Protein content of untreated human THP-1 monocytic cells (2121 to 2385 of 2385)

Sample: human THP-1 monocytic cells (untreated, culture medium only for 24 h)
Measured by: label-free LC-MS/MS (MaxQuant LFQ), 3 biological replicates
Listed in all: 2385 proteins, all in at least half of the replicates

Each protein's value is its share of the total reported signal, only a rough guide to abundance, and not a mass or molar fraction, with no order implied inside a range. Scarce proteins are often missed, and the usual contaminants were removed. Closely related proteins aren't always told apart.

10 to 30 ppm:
Acetoacetyl-CoA synthetase (AACS) [Q86V21]; Angio-associated migratory cell protein (AAMP) [Q13685]; Alanyl-tRNA editing protein Aarsd1 (AARSD1) [Q9BTE6]; Palmitoyl-protein thioesterase ABHD10, mitochondrial (ABHD10) [Q9NUJ1]; Lysophosphatidylserine lipase ABHD12 (ABHD12) [Q8N2K0]; Putative protein-lysine deacylase ABHD14B (ABHD14B) [Q96IU4]; Aminoacylase-1 (ACY1) [Q03154]; Adhesion G protein-coupled receptor L2 (ADGRL2) [O95490]; A-kinase anchor protein 1, mitochondrial (AKAP1) [Q92667]; A-kinase anchor protein 8 (AKAP8) [O43823]; Delta-aminolevulinic acid dehydratase (ALAD) [P13716]; Aldehyde dehydrogenase family 3 member B1 (ALDH3B1/ALDH3B2) [P43353]; Delta-1-pyrroline-5-carboxylate dehydrogenase, mitochondrial (ALDH4A1) [P30038]; Methylmalonate-semialdehyde/malonate-semialdehyde dehydrogenase [acylating], mitochondrial (ALDH6A1) [Q02252]; AP-3 complex subunit mu-1 (AP3M1) [Q9Y2T2]; ADP-ribosylation factor GTPase-activating protein 1 (ARFGAP1) [Q8N6T3]; Arfaptin-1 (ARFIP1) [P53367]; AT-rich interactive domain-containing protein 3A (ARID3A) [Q99856]; Actin-related protein 2/3 complex subunit 1A (ARPC1A) [Q92747].
Arylsulfatase A (ARSA) [P15289]; Activating signal cointegrator 1 complex subunit 2 (ASCC2) [Q9H1I8]; ATPase family AAA domain-containing protein 2 (ATAD2) [Q6PL18]; Ataxin-2 (ATXN2) [Q99700]; Aurora kinase A (AURKA) [O14965]; Galactosylgalactosylxylosylprotein 3-beta-glucuronosyltransferase 3 (B3GAT3) [O94766]; BRISC and BRCA1-A complex member 1 (BABAM1) [Q9NWV8]; BAG family molecular chaperone regulator 5 (BAG5) [Q9UL15]; Bleomycin hydrolase (BLMH) [Q13867]; ADP-ribosyl cyclase/cyclic ADP-ribose hydrolase 2 (BST1) [Q10588]; Protein C10 (C12orf57) [Q99622]; Caspase-8 (CASP8) [Q14790]; Coiled-coil domain-containing protein 22 (CCDC22) [O60826]; Monocyte differentiation antigen CD14 (CD14) [P08571]; CD2 antigen cytoplasmic tail-binding protein 2 (CD2BP2) [O95400]; HLA class II histocompatibility antigen gamma chain (CD74) [P04233]; CD99 antigen-like protein 2 (CD99L2) [Q8TCZ2]; Pre-mRNA-processing factor 17 (CDC40) [O60508]; Cyclin-dependent kinase 9 (CDK9) [P50750].
Centromere protein V (CENPV) [Q7Z7K6]; ATP-dependent Clp protease proteolytic subunit, mitochondrial (CLPP) [Q16740]; COP9 signalosome complex subunit 7a (COPS7A) [Q9UBW8]; CTD small phosphatase-like protein 2 (CTDSPL2) [Q05D32]; Cullin-3 (CUL3) [Q13618]; Spliceosome-associated protein CWC27 homolog (CWC27) [Q6UX04]; Lanosterol 14-alpha demethylase (CYP51A1) [Q16850]; Diacylglycerol lipase-beta (DAGLB) [Q8NCG7]; Dynein axonemal assembly factor 5 (DNAAF5) [Q86Y56]; DnaJ homolog subfamily C member 1 (DNAJC1) [Q96KC8]; EH domain-containing protein 1 (EHD1) [Q9H4M9]; Endoglin (ENG) [P17813]; E1A-binding protein p400 (EP400) [Q96L91]; Protein EVI2B (EVI2B) [P34910]; Protein FAM114A2 (FAM114A2) [Q9NRY5]; Ketosamine-3-kinase (FN3KRP) [Q9HA64]; GA-binding protein alpha chain (GABPA) [Q06546]; Galactose mutarotase (GALM) [Q96C23]; H/ACA ribonucleoprotein complex subunit 1 (GAR1) [Q9NY12].
Gamma-glutamyl hydrolase (GGH) [Q92820]; GH3 domain-containing protein (GHDC) [Q8N2G8]; DNA replication complex GINS protein PSF3 (GINS3) [Q9BRX5]; Guanine nucleotide-binding protein G(I)/G(S)/G(O) subunit gamma-10 (GNG10/DNAJC25) [P50151]; Golgi-associated PDZ and coiled-coil motif-containing protein (GOPC) [Q9HD26]; Aspartate aminotransferase, cytoplasmic (GOT1) [P17174]; Glycogen synthase kinase-3 beta (GSK3B) [P49841]; Haloacid dehalogenase-like hydrolase domain-containing protein 2 (HDHD2) [Q9H0R4]; E3 ubiquitin-protein ligase HECTD3 (HECTD3) [Q5T447]; Protein HEXIM1 (HEXIM1) [O94992]; Signal peptide peptidase (HM13) [Q8TCT9]; Protein Hook homolog 3 (HOOK3) [Q86VS8]; Intercellular adhesion molecule 3 (ICAM3) [P32942]; Intraflagellar transport protein 27 homolog (IFT27) [Q9BW83]; NF-kappa-B essential modulator (IKBKG) [Q9Y6K9]; Type II inositol 1,4,5-trisphosphate 5-phosphatase (INPP5B) [P32019]; Interferon regulatory factor 2-binding protein 1 (IRF2BP1) [Q8IU81]; Isochorismatase domain-containing protein 1 (ISOC1) [Q96CN7]; Bifunctional arginine demethylase and lysyl-hydroxylase JMJD6 (JMJD6) [Q6NYC1].
KRR1 small subunit processome component homolog (KRR1) [Q13601]; Protein KTI12 homolog (KTI12) [Q96EK9]; Kynureninase (KYNU) [Q16719]; Laminin subunit gamma-1 (LAMC1) [P11047]; Ragulator complex protein LAMTOR3 (LAMTOR3) [Q9UHA4]; La-related protein 4B (LARP4B) [Q92615]; Inner nuclear membrane protein Man1 (LEMD3) [Q9Y2U8]; DNA ligase 1 (LIG1) [P18858]; DNA ligase 3 (LIG3) [P49916]; Endoplasmic reticulum junction formation protein lunapark (LNPK) [Q9C0E8]; Volume-regulated anion channel subunit LRRC8C (LRRC8C) [Q8TDW0]; Melanoma-associated antigen B2 (MAGEB2) [O15479]; MAP7 domain-containing protein 1 (MAP7D1) [Q3KQU3]; Mapk-regulated corepressor-interacting protein 1 (MCRIP1) [C9JLW8]; Pyrin (MEFV) [O15553]; Methylmalonyl-CoA mutase, mitochondrial (MMUT) [P22033]; Large ribosomal subunit protein uL14m (MRPL14) [Q6P1L8]; Large ribosomal subunit protein bL34m (MRPL34) [Q9BQ48]; Large ribosomal subunit protein mL38 (MRPL38) [Q96DV4].
Large ribosomal subunit protein uL4m (MRPL4) [Q9BYD3]; Large ribosomal subunit protein mL44 (MRPL44) [Q9H9J2]; Large ribosomal subunit protein mL45 (MRPL45) [Q9BRJ2]; Large ribosomal subunit protein mL46 (MRPL46) [Q9H2W6]; Large ribosomal subunit protein mL48 (MRPL48) [Q96GC5]; Large ribosomal subunit protein mL50 (MRPL50) [Q8N5N7]; Neurobeachin-like protein 2 (NBEAL2) [Q6ZNJ1]; Neutral cholesterol ester hydrolase 1 (NCEH1) [Q6PIU2]; NADH dehydrogenase [ubiquinone] iron-sulfur protein 8, mitochondrial (NDUFS8) [O00217]; Sialidase-1 (NEU1) [Q99519]; Protein NipSnap homolog 1 (NIPSNAP1) [Q9BPW8]; NLR family member X1 (NLRX1) [Q86UT6]; N-myc-interactor (NMI) [Q13287]; 5'-nucleotidase domain-containing protein 1 (NT5DC1) [Q5TFE4]; Nucleoporin NUP188 (NUP188) [Q5SRE5]; Nuclear pore complex protein Nup85 (NUP85) [Q9BW27]; Platelet-activating factor acetylhydrolase IB subunit beta (PAFAH1B1) [P43034]; cGMP-inhibited 3',5'-cyclic phosphodiesterase 3B (PDE3B) [Q13370]; Astrocytic phosphoprotein PEA-15 (PEA15) [Q15121].
cAMP-dependent protein kinase inhibitor beta (PKIB) [Q9C010]; Pleiotropic regulator 1 (PLRG1) [O43660]; DNA polymerase alpha catalytic subunit (POLA1) [P09884]; DNA-directed RNA polymerase I subunit RPA1 (POLR1A) [O95602]; Inositol hexakisphosphate and diphosphoinositol-pentakisphosphate kinase 2 (PPIP5K2) [O43314]; Protein phosphatase 1 regulatory subunit 12C (PPP1R12C) [Q9BZL4]; Protein phosphatase 1 regulatory subunit 21 (PPP1R21) [Q6ZMI0]; Serine/threonine-protein phosphatase 5 (PPP5C) [P53041]; Serine/threonine-protein phosphatase 6 regulatory subunit 3 (PPP6R3) [Q5H9R7]; Peptidylprolyl isomerase domain and WD repeat-containing protein 1 (PPWD1) [Q96BP3]; Proteasome inhibitor PI31 subunit (PSMF1) [Q92530]; Queuosine 5'-phosphate N-glycosylase/hydrolase (QNG1) [Q5T6V5]; Ras-related protein Rab-18 (RAB18) [Q9NP72]; Rab3 GTPase-activating protein catalytic subunit (RAB3GAP1) [Q15042]; Ras-related protein Rab-5A (RAB5A) [P20339]; Retinoblastoma-associated protein (RB1) [P06400]; Probable RNA-binding protein 19 (RBM19) [Q9Y4C8]; RNA-binding protein 27 (RBM27) [Q9P2N5]; RNA-binding protein 34 (RBM34) [P42696].
Reticulocalbin-2 (RCN2) [Q14257]; Receptor expression-enhancing protein 5 (REEP5) [Q00765]; Proto-oncogene c-Rel (REL) [Q04864]; Zinc finger protein Rlf (RLF) [Q13129]; E3 ubiquitin-protein ligase RNF213 (RNF213) [Q63HN8]; RING finger protein 214 (RNF214) [Q8ND24]; Large ribosomal subunit protein eL33 (RPL35A) [P18077]; Ribosomal protein uL30-like (RPL7L1) [Q6DKI1]; RNA 3'-terminal phosphate cyclase (RTCA) [O00442]; Sterile alpha motif domain-containing protein 1 (SAMD1) [Q6SPF0]; Histone deacetylase complex subunit SAP18 (SAP18) [O00422]; Ribosome maturation protein SBDS (SBDS) [Q9Y3A5]; Protein transport protein Sec24B (SEC24B) [O95487]; Selenide, water dikinase 1 (SEPHS1) [P49903]; Serpin B6 (SERPINB6) [P35237]; SHC-transforming protein 1 (SHC1) [P29353]; Superkiller complex protein 2 (SKIC2) [Q15477]; Electrogenic aspartate/glutamate antiporter SLC25A13, mitochondrial (SLC25A13) [Q9UJS0]; SLC35A4 upstream open reading frame protein (SLC35A4) [L0R6Q1].
Choline transporter-like protein 1 (SLC44A1) [Q8WWI5]; SWI/SNF-related matrix-associated actin-dependent regulator of chromatin subfamily B member 1 (SMARCB1) [Q12824]; Nonsense-mediated mRNA decay factor SMG9 (SMG9) [Q9H0W8]; Vacuolar-sorting protein SNF8 (SNF8) [Q96H20]; Sorting nexin-9 (SNX9) [Q9Y5X1]; Kinetochore protein Spc25 (SPC25) [Q9HBM1]; Sepiapterin reductase (SPR) [P35270]; SRSF protein kinase 1 (SRPK1) [Q96SB4]; RNA polymerase II subunit A C-terminal domain phosphatase SSU72 (SSU72) [Q9NP77]; Suppressor of tumorigenicity 14 protein (ST14) [Q9Y5Y6]; Signal transducing adapter molecule 2 (STAM2) [O75886]; Signal transducer and activator of transcription 6 (STAT6) [P42226]; Double-stranded RNA-binding protein Staufen homolog 2 (STAU2) [Q9NUL3]; Striatin-4 (STRN4) [Q9NRL3]; Transforming acidic coiled-coil-containing protein 1 (TACC1) [O75410]; tRNA (guanosine(18)-2'-O)-methyltransferase TARBP1 (TARBP1) [Q13395]; THO complex subunit 6 (THOC6) [Q86W42]; Toll-interacting protein (TOLLIP) [Q9H0E2]; TOX high mobility group box family member 4 (TOX4) [O94842].
TSC22 domain family protein 4 (TSC22D4) [Q9Y3Q8]; Tetratricopeptide repeat protein 38 (TTC38) [Q5R3I4]; Thioredoxin, mitochondrial (TXN2) [Q99757]; Ubiquitin-conjugating enzyme E2 T (UBE2T) [Q9NPD8]; Ubiquinol-cytochrome c reductase complex assembly factor 2 (UQCC2) [Q9BRT2]; Cytochrome b-c1 complex subunit 6, mitochondrial (UQCRH) [P07919]; Ubiquitin carboxyl-terminal hydrolase 4 (USP4) [Q13107]; U3 small nucleolar RNA-associated protein 6 homolog (UTP6) [Q9NYH9]; Spermatogenesis-defective protein 39 homolog (VIPAS39) [Q9H9C1]; WD repeat and HMG-box DNA-binding protein 1 (WDHD1) [O75717]; WD repeat-containing protein 26 (WDR26) [Q9H7D7]; pre-mRNA 3' end processing protein WDR33 (WDR33) [Q9C0J8]; AN1-type zinc finger protein 1 (ZFAND1) [Q8TCF1].

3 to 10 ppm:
Apoptotic protease-activating factor 1 (APAF1) [O14727]; Argininosuccinate lyase (ASL) [P04424]; Atlastin-3 (ATL3) [Q6DD88]; Dual E2 ubiquitin-conjugating enzyme/E3 ubiquitin-protein ligase BIRC6 (BIRC6) [Q9NR09]; Transmembrane protein C16orf54 (C16orf54) [Q6UWD8]; Splicing factor Cactin (CACTIN) [Q8WUQ7]; Cyclin-dependent kinase 12 (CDK12) [Q9NYV4]; Cilia- and flagella-associated protein 298 (CFAP298) [P57076]; Complement factor D (CFD) [P00746]; CLIP-associating protein 1 (CLASP1) [Q7Z460]; Beta/gamma crystallin domain-containing protein 1 (CRYBG1) [Q9Y4K1]; Transcriptional repressor CTCF (CTCF) [P49711]; Catenin alpha-1 (CTNNA1) [P35221]; mRNA-decapping enzyme 1A (DCP1A) [Q9NPI6]; ATP-dependent RNA helicase DDX50 (DDX50) [Q9BQ39]; D-glutamate cyclase, mitochondrial (DGLUCY) [Q7Z3D6]; DnaJ homolog subfamily C member 2 (DNAJC2) [Q99543]; Dynamin-1 (DNM1) [Q05193]; EH domain-binding protein 1-like protein 1 (EHBP1L1) [Q8N3D4].
Engulfment and cell motility protein 2 (ELMO2) [Q96JJ3]; Protein FAM98A (FAM98A) [Q8NCA5]; Tyrosine-protein kinase Fes/Fps (FES) [P07332]; Forkhead box protein P1 (FOXP1) [Q9H334]; Gem-associated protein 5 (GEMIN5) [Q8TEQ6]; GPALPP motifs-containing protein 1 (GPALPP1) [Q8IXQ4]; HAUS augmin-like complex subunit 5 (HAUS5) [O94927]; Heme oxygenase 1 (HMOX1) [P09601]; U3 small nucleolar ribonucleoprotein protein IMP3 (IMP3) [Q9NV31]; Integrator complex subunit 3 (INTS3) [Q68E01]; Integrator complex subunit 4 (INTS4) [Q96HW7]; Ubiquitin-like protein ISG15 (ISG15) [P05161]; Histone acetyltransferase KAT7 (KAT7) [O95251]; Importin subunit alpha-5 (KPNA1) [P52294]; Lipid droplet-associated hydrolase (LDAH) [Q9H6V9]; Leucine-rich repeat and WD repeat-containing protein 1 (LRWD1) [Q9UFC0]; U6 snRNA-associated Sm-like protein LSm4 (LSM4) [Q9Y4Z0]; Dual specificity mitogen-activated protein kinase kinase 1 (MAP2K1) [Q02750]; Protein max (MAX) [P61244].
Methyl-CpG-binding domain protein 2 (MBD2) [Q9UBB5]; ATPase MORC2 (MORC2) [Q9Y6X9]; Large ribosomal subunit protein mL39 (MRPL39) [Q9NYK5]; Small ribosomal subunit protein mS31 (MRPS31) [Q92665]; Mevalonate kinase (MVK) [Q03426]; Interferon-induced GTP-binding protein Mx1 (MX1) [P20591]; Arylamine N-acetyltransferase 1 (NAT1) [P18440]; ATP-dependent (S)-NAD(P)H-hydrate dehydratase (NAXD) [Q8IW45]; NFATC2-interacting protein (NFATC2IP) [Q8NCF5]; Protein Niban 2 (NIBAN2) [Q96TA1]; Oxysterol-binding protein-related protein 1 (OSBPL1A) [Q9BXW6]; Protein mono-ADP-ribosyltransferase PARP10 (PARP10) [Q53GL7]; PITH domain-containing protein 1 (PITHD1) [Q9GZP4]; Serine/threonine-protein phosphatase 2A 56 kDa regulatory subunit epsilon isoform (PPP2R5E) [Q16537]; PH and SEC7 domain-containing protein 4 (PSD4) [Q8NDX1]; Small ribosomal subunit protein mS39 (PTCD3) [Q96EY7]; Peroxisomal membrane protein 2 (PXMP2) [Q9NR77]; Retinol dehydrogenase 13 (RDH13) [Q8NBN7]; DNA-binding protein RFX5 (RFX5) [P48382].
Regulator of G-protein signaling 14 (RGS14) [O43566]; Regulation of nuclear pre-mRNA domain-containing protein 1A (RPRD1A) [Q96P16]; RRP12-like protein (RRP12) [Q5JTH9]; Ribosomal RNA-processing protein 8 (RRP8) [O43159]; Stromal cell-derived factor 2-like protein 1 (SDF2L1) [Q9HCN8]; NAD-dependent protein deacetylase sirtuin-2 (SIRT2) [Q8IXJ6]; Sorting nexin-17 (SNX17) [Q15036]; Signal transducer and activator of transcription 5B (STAT5B/STAT5A) [P51692]; Syntaxin-8 (STX8) [Q9UNK0]; Nesprin-3 (SYNE3) [Q6ZMZ3]; Transcription initiation factor TFIID subunit 10 (TAF10) [Q12962]; Serine/threonine-protein kinase TBK1 (TBK1) [Q9UHD2]; Tyrosyl-DNA phosphodiesterase 1 (TDP1) [Q9NUW8]; Telomeric repeat-binding factor 2 (TERF2) [Q15554]; Protein timeless homolog (TIMELESS) [Q9UNS1]; Transmembrane and ubiquitin-like domain-containing protein 1 (TMUB1) [Q9BVT8]; tRNA methyltransferase 10 homolog C (TRMT10C) [Q7L0Y3]; Twinfilin-1 (TWF1) [Q12792]; Protein virilizer homolog (VIRMA) [Q69YN4].
WD repeat- and FYVE domain-containing protein 4 (WDFY4) [Q6ZS81]; Palmitoyltransferase ZDHHC5 (ZDHHC5) [Q9C0B5]; Zinc finger protein 148 (ZNF148) [Q9UQR1]; Zinc finger protein 787 (ZNF787) [Q6DD87].

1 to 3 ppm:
ADP-ribosylation factor-like protein 3 (ARL3) [P36405].